**HIST1H4L – Histone H4, Homo sapiens**

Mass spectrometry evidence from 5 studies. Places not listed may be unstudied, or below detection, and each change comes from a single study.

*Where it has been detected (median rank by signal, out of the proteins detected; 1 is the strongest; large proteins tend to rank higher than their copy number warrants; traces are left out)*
liver microtissues; no. 120 of 1300 (1 study)
coronary artery smooth muscle cells; no. 220 of 3600 (2 studies, 150 to 300)
mitral valve; no. 140 of 780 (1 study)
hTERT-BJ-5ta fibroblasts; no. 760 of 2300 (1 study)